Title: 11(12)-EpETE

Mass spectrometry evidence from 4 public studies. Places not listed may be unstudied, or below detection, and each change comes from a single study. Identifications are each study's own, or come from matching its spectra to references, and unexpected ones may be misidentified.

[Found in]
* corpus luteum (Bos taurus)	1 study
* blood plasma (Homo sapiens)	1 study
* blood plasma (Ovis aries)	1 study
* adipose tissue (Ovis aries)	1 study
* pulmonary artery (Ovis aries)	1 study
* blood plasma (Rattus norvegicus)	1 study

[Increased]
* EPA-FFA vs control diet, in blood plasma of male F344 Pirc rats: 19x (n=7)
* low-dose TP-252 vs control diet, in blood plasma of male F344 Pirc rats: 27x (n=7)
* high-dose TP-252 vs control diet, in blood plasma of male F344 Pirc rats: 37x (n=7)
* high-dose TP-252 plus naproxen vs control diet, in blood plasma of male F344 Pirc rats: 32x (n=7)
* high-dose TP-252 plus naproxen vs control diet, in tumor-adjacent normal colon of male F344 Pirc rats: quantified only in HD TP-252 + naproxen (n=7)